# LOC_Os03g16860 70 kDa heat shock protein in Oryza sativa [Q10NA9]

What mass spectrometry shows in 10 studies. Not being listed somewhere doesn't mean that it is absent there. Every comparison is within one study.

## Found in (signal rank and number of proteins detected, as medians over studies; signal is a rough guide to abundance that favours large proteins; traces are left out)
* anther	#10 of 1700 (1 study)
* leaf (Oryza sativa with Magnaporthe oryzae)	#42 of 2300 (1 study)
* leaf	#76 of 2900 (5 studies, 56 to 710)
* seedling	#190 of 4200 (1 study)
* shoot (Oryza sativa with Rhizoctonia solani)	#250 of 4300 (1 study)
* shoot	#270 of 4300 (1 study)
* leaf (Oryza sativa with Schizotetranychus oryzae)	#340 of 510 (1 study)

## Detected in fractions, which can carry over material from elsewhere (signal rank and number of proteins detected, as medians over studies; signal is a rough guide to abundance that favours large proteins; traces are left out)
* leaf, plasma membrane	#29 of 2000 (1 study)
* etiolated seedling, plasma membrane	#97 of 1500 (1 study)
* shoot, extracellular vesicles	#340 of 3900 (1 study)
* leaf sheath, plasma membrane	#240 of 1900 (1 study)
* shoot, extracellular vesicles (Oryza sativa with Rhizoctonia solani)	#400 of 3300 (1 study)